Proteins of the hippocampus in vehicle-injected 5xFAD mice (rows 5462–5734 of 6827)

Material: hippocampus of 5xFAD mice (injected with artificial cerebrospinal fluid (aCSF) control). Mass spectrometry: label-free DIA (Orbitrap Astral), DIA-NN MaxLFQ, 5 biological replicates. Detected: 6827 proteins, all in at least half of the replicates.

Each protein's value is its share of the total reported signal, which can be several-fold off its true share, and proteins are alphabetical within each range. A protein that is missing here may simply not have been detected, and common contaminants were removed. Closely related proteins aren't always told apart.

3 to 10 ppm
symbol	name
Abcc1	Multidrug resistance-associated protein 1
Abcf1	ATP-binding cassette sub-family F member 1
Acbd3	Golgi resident protein GCP60
Adck2	Uncharacterized aarF domain-containing protein kinase 2
Adcy8	Adenylate cyclase type 8
Afdn	Afadin
Afg2a	ATPase family gene 2 protein homolog A
Akr1b8	Aldose reductase-related protein 2
Alox5	Polyunsaturated fatty acid 5-lipoxygenase
Als2	Alsin
Anapc10	Anaphase-promoting complex subunit 10
Appbp2	Amyloid protein-binding protein 2
Arl13b	ADP-ribosylation factor-like protein 13B
Ash2l	Set1/Ash2 histone methyltransferase complex subunit ASH2
Asic2	Acid-sensing ion channel 2
Aspscr1	Tether containing UBX domain for GLUT4
Atp6v0a2	V-type proton ATPase 116 kDa subunit a 2
B4galt1	Beta-1,4-galactosyltransferase 1
Bag2	BAG family molecular chaperone regulator 2
Bag4	BAG family molecular chaperone regulator 4
Bet1	BET1 homolog
Bicra	BRD4-interacting chromatin-remodeling complex-associated protein
Cacna1c	Voltage-dependent L-type calcium channel subunit alpha-1C
Cacnb3	Voltage-dependent L-type calcium channel subunit beta-3
Cacul1	CDK2-associated and cullin domain-containing protein 1
Camkmt	Calmodulin-lysine N-methyltransferase
Casp7	Caspase-7
Ccdc134	Coiled-coil domain-containing protein 134
Ccdc88a	Girdin
Cd22	B-cell receptor CD22
Cd5	T-cell surface glycoprotein CD5
Cdc42bpb	Serine/threonine-protein kinase MRCK beta
Cdh8	Cadherin-8
Cdk13	Cyclin-dependent kinase 13
Cers6	Ceramide synthase 6
Ces1d	Carboxylesterase 1D
Cfdp1	Craniofacial development protein 1
Champ1	Chromosome alignment-maintaining phosphoprotein 1
Chchd5	Coiled-coil-helix-coiled-coil-helix domain-containing protein 5
Cherp	Calcium homeostasis endoplasmic reticulum protein
Clgn	Calmegin
Cnnm1	Metal transporter CNNM1
Cnot7	CCR4-NOT transcription complex subunit 7
Cntnap3	Contactin associated protein-like 3
Cntnap5b	Contactin-associated protein like 5-2
Col6a3	Collagen, type VI, alpha 3
Copz2	Coatomer subunit zeta-2
Cox18	Cytochrome c oxidase assembly protein COX18, mitochondrial
Cradd	Death domain-containing protein CRADD
Ctdp1	RNA polymerase II subunit A C-terminal domain phosphatase
Cttnbp2nl	CTTNBP2 N-terminal-like protein
Ctu2	Cytoplasmic tRNA 2-thiolation protein 2
Cuedc1	CUE domain-containing protein 1
Cyld	Ubiquitin carboxyl-terminal hydrolase CYLD
Dctpp1	dCTP pyrophosphatase 1
Ddx21	Nucleolar RNA helicase 2
Dhcr24	Delta(24)-sterol reductase
Dnajc2	DnaJ homolog subfamily C member 2
Dner	Delta and Notch-like epidermal growth factor-related receptor
Dnph1	5-hydroxymethyl-dUMP N-hydrolase
Dpp4	Dipeptidyl peptidase 4
Dsp	Desmoplakin
Dusp12	Dual specificity protein phosphatase 12
Dusp7	Dual specificity protein phosphatase 7
Dync2li1	Cytoplasmic dynein 2 light intermediate chain 1
Eepd1	Endonuclease/exonuclease/phosphatase family domain-containing protein 1
Ehbp1	EH domain-binding protein 1
Elac2	Zinc phosphodiesterase ELAC protein 2
Elfn1	Protein ELFN1
Eng	Endoglin
Fam222b	Protein FAM222B
Fbxl17	F-box/LRR-repeat protein 17
Fgfr1op2	FGFR1 oncogene partner 2 homolog
Fkbp10	Peptidyl-prolyl cis-trans isomerase FKBP10
Fn1	Fibronectin
Fndc10	Fibronectin type III domain-containing protein 10
Gas6	Growth arrest-specific protein 6
Ggt5	Glutathione hydrolase 5 proenzyme
Gid8	Glucose-induced degradation protein 8 homolog
Gosr1	Golgi SNAP receptor complex member 1
Gpn1	GPN-loop GTPase 1
Gpsm1	G-protein-signaling modulator 1
Gripap1	GRIP1-associated protein 1
Gsg1l	Germ cell-specific gene 1-like protein
Hs6st1	Heparan-sulfate 6-O-sulfotransferase 1
Hsf1	Heat shock factor protein 1
Hspa14	Heat shock 70 kDa protein 14
Ifngr2	Ifngr2 protein
Ift27	Intraflagellar transport protein 27 homolog
Ighv14-2	Immunoglobulin heavy variable 14-2
Iigp1c	Interferon inducible GTPase 1C
Ildr2	Immunoglobulin-like domain-containing receptor 2
Itsn2	Intersectin-2
Kat8	Histone acetyltransferase KAT8
Kcnk1	Potassium channel subfamily K member 1
Kcnk10	Potassium channel subfamily K member 10
Kctd12b	Potassium channel tetramerisation domain containing 12b
Kctd17	Potassium channel tetramerisation domain containing 17
Kifap3	Kinesin-associated protein 3
Klc3	Kinesin light chain 3
Klhl3	Kelch-like protein 3
Kndc1	Kinase non-catalytic C-lobe domain-containing protein 1
Kpna6	Importin subunit alpha-7
Larp4	La-related protein 4
Larp6	La-related protein 6
Lbh	Protein LBH
Ldb3	LIM domain-binding protein 3
Lgi3	Leucine-rich repeat LGI family member 3
Lmnb2	Lamin-B2
Lsm14b	Protein LSM14 homolog B
Luzp2	Leucine zipper protein 2
Ly75	Lymphocyte antigen 75
Map9	Microtubule-associated protein 9
Mapk8ip3	C-Jun-amino-terminal kinase-interacting protein 3
Mark3	MAP/microtubule affinity-regulating kinase 3
Mast4	Microtubule-associated serine/threonine-protein kinase 4
Mbl2	Mannose-binding protein C
Mcat	Malonyl-CoA-acyl carrier protein transacylase, mitochondrial
Mcmbp	Mini-chromosome maintenance complex-binding protein
Mdc1	Mediator of DNA damage checkpoint protein 1
Med9	Mediator of RNA polymerase II transcription subunit 9
Megf10	Multiple epidermal growth factor-like domains protein 10
Meig1	Meiosis-expressed gene 1 protein
Mettl13	eEF1A lysine and N-terminal methyltransferase
Mical1	[F-actin]-monooxygenase MICAL1
Milr1	Allergin-1
Mme	Neprilysin
Mmrn2	Multimerin-2
Morn4	MORN repeat-containing protein 4
Mpeg1	Macrophage-expressed gene 1 protein
Mrpl13	Large ribosomal subunit protein uL13m
Mrpl18	Large ribosomal subunit protein uL18m
Mrpl58	Large ribosomal subunit protein mL62
Mvp	Major vault protein
Myh10	Myosin-10
Myl4	Myosin light chain 4
Naa12	N-terminal amino-acid N(alpha)-acetyltransferase NatA
Ncoa2	Nuclear receptor coactivator 2
Nedd4	E3 ubiquitin-protein ligase NEDD4
Ngp	Neutrophilic granule protein
Nhsl2	NHS-like protein 2
Nipal4	Magnesium transporter NIPA4
Nono	Non-POU domain-containing octamer-binding protein
Notch2	Neurogenic locus notch homolog protein 2
Nsd2	Histone-lysine N-methyltransferase NSD2
Nudt7	Peroxisomal coenzyme A diphosphatase NUDT7
Nudt8	Mitochondrial coenzyme A diphosphatase NUDT8
Osbpl10	Oxysterol-binding protein-related protein 10
P2ry1	P2Y purinoceptor 1
Pals1	Protein PALS1
Pank1	Pantothenate kinase 1
Pbx1	Pre-B-cell leukemia transcription factor 1
Pbxip1	Pre-B-cell leukemia transcription factor-interacting protein 1
Pcdh19	Protocadherin-19
Pcdh8	Protocadherin-8
Pcdhgb5	Protocadherin gamma B5
Pcif1	mRNA (2'-O-methyladenosine-N(6)-)-methyltransferase
Pcna	Proliferating cell nuclear antigen
Pde12	2',5'-phosphodiesterase 12
Pdf	Peptide deformylase, mitochondrial
Pex14	Peroxisomal membrane protein PEX14
Pex2	Peroxisome biogenesis factor 2
Pex26	Peroxisome assembly protein 26
Pglyrp2	N-acetylmuramoyl-L-alanine amidase
Pik3ip1	Phosphoinositide-3-kinase-interacting protein 1
Pitpnm2	Membrane-associated phosphatidylinositol transfer protein 2
Pkn1	Serine/threonine-protein kinase N1
Pkp4	Plakophilin-4
Plppr5	Phospholipid phosphatase-related protein type 5
Plxna3	Plexin-A3
Pm20d2	Xaa-Arg dipeptidase
Poll	DNA polymerase lambda
Pomgnt2	Protein O-linked-mannose beta-1,4-N-acetylglucosaminyltransferase 2
Pon3	Serum paraoxonase/lactonase 3
Ppat	Amidophosphoribosyltransferase
Ppp1r18	Phostensin
Prkca	Protein kinase C alpha type
Prmt9	Protein arginine N-methyltransferase 9
Psmg3	Proteasome assembly chaperone 3
Pten	Phosphatidylinositol 3,4,5-trisphosphate 3-phosphatase and dual-specificity protein phosphatase PTEN
Ptpn2	Tyrosine-protein phosphatase non-receptor type 2
Ptpro	Receptor-type tyrosine-protein phosphatase O
Pxn	Paxillin
Pycr1	Pyrroline-5-carboxylate reductase 1, mitochondrial
Raly	RNA-binding protein Raly
Rasgrp2	RAS guanyl-releasing protein 2
Rbm22	Pre-mRNA-splicing factor RBM22
Rbm26	RNA-binding protein 26
Rerg	Ras-related and estrogen-regulated growth inhibitor
Rftn1	Raftlin
Rin3	Ras and Rab interactor 3
Rnaseh2a	Ribonuclease H2 subunit A
Rnft2	RING finger and transmembrane domain-containing protein 2
Rpl13	Large ribosomal subunit protein eL13
Rpl7	Large ribosomal subunit protein uL30
Rps6ka5	Ribosomal protein S6 kinase alpha-5
Rrn3	RNA polymerase I-specific transcription initiation factor RRN3
Rtf1	RNA polymerase-associated protein RTF1 homolog
Rtn4rl1	Reticulon-4 receptor-like 1
S100a5	Protein S100-A5
Samd12	Sterile alpha motif domain-containing protein 12
Samd4b	Protein Smaug homolog 2
Sash3	SAM and SH3 domain-containing protein 3
Scaf8	SR-related and CTD-associated factor 8
Scrib	Protein scribble homolog
Scyl1	N-terminal kinase-like protein
Sema6b	Semaphorin-6B
Sf3b4	Splicing factor 3B subunit 4
Sh3pxd2a	SH3 and PX domain-containing protein 2A
Sh3pxd2b	SH3 and PX domain-containing protein 2B
Sin3a	Paired amphipathic helix protein Sin3a
Sipa1l3	Signal-induced proliferation-associated 1-like protein 3
Skic2	Superkiller complex protein 2
Slain1	SLAIN motif-containing protein 1
Slc4a3	Anion exchange protein 3
Slco3a1	Solute carrier organic anion transporter family member 3A1
Slmap	Sarcolemmal membrane-associated protein
Smarcd2	SWI/SNF-related matrix-associated actin-dependent regulator of chromatin subfamily D member 2
Smg8	Nonsense-mediated mRNA decay factor SMG8
Smpd2	Sphingomyelin phosphodiesterase 2
Snn	Stannin
Snx18	Sorting nexin-18
Snx29	Sorting nexin-29
Snx8	Sorting nexin-8
Snx9	Sorting nexin-9
Spin1	Spindlin-1
Spock1	Testican-1
St3gal6	Type 2 lactosamine alpha-2,3-sialyltransferase
Steep1	STING ER exit protein
Stim2	Stromal interaction molecule 2
Stk3	Serine/threonine-protein kinase 3
Stx5	Syntaxin-5
Tac3	Tachykinin-3
Taok3	Serine/threonine-protein kinase TAO3
Tbxas1	Thromboxane-A synthase
Tcaf1	TRPM8 channel-associated factor 1
Tdrp	Testis development-related protein
Thrap3	Thyroid hormone receptor-associated protein 3
Tmbim6	Bax inhibitor 1
Tmcc1	Transmembrane and coiled-coil domains protein 1
Tmem132d	Transmembrane protein 132D
Tmem165	Putative divalent cation/proton antiporter TMEM165
Tmem59l	Transmembrane protein 59-like
Tox2	TOX high mobility group box family member 2
Tph2	Tryptophan 5-hydroxylase 2
Trip4	Activating signal cointegrator 1
Tspan4	Tetraspanin-4
Ttl	Tubulin--tyrosine ligase
Ttpa	Alpha-tocopherol transfer protein
Tvp23b	Golgi apparatus membrane protein TVP23 homolog B
Tyro3	Tyrosine-protein kinase receptor TYRO3
Ubap2	Ubiquitin-associated protein 2
Unc13a	Protein unc-13 homolog A
Unc5a	Netrin receptor UNC5A
Use1	Vesicle transport protein USE1
Usp2	Ubiquitin carboxyl-terminal hydrolase 2
Vcpkmt	Protein N-lysine methyltransferase METTL21D
Vipas39	Spermatogenesis-defective protein 39 homolog
Vps13a	Intermembrane lipid transfer protein VPS13A
Vps26c	Vacuolar protein sorting-associated protein 26C
Vps39	Vam6/Vps39-like protein
Vstm2a	V-set and transmembrane domain-containing protein 2A
Wdr45	WD repeat domain phosphoinositide-interacting protein 4
Wdr47	WD repeat-containing protein 47
Wnk3	Serine/threonine-protein kinase WNK3
Xrcc6	X-ray repair cross-complementing protein 6
Ythdf3	YTH domain-containing family protein 3
Zap70	Tyrosine-protein kinase ZAP-70
Zc3h14	Zinc finger CCCH domain-containing protein 14
Zc3h7b	Zinc finger CCCH type containing 7B
Zhx3	Zinc fingers and homeoboxes protein 3
Znf638	Zinc finger protein 638
Zswim8	Zinc finger SWIM domain-containing protein 8